## Zea mays LOC100272870 Acidic endochitinase

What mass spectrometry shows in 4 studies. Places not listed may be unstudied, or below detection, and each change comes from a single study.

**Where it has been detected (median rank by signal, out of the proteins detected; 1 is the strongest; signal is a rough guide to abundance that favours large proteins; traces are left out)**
* callus [#350 of 1400 (1 study)]
* root [#640 of 1600 (2 studies, 600 to 680)]

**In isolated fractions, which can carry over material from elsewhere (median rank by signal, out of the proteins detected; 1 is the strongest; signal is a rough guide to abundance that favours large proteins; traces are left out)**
* root, soluble fraction [#220 of 1100 (1 study)]

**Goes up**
* callus induced from immature embryo (one month) vs immature embryo, in callus induced in culture from immature zygotic embryos of maize Tuxpeño VS-535 vs immature zygotic embryos of maize Tuxpeño VS-535: quantified only in Callus from immature (n=3)
* callus induced from mature embryo (one month) vs mature embryo, in callus induced in culture from mature zygotic embryos of maize Tuxpeño VS-535 vs mature zygotic embryos of maize Tuxpeño VS-535: quantified only in Callus from mature (n=3)
* PEG osmotic stress vs control in tolerant line, in leaves of popcorn maize seedlings of the osmotic-tolerant inbred line 1824-2: 3.1-fold (n=3)
* PEG osmotic stress vs control in sensitive line, in leaves of popcorn maize seedlings of the osmotic-sensitive inbred line 1877-3: 2.9-fold (n=3)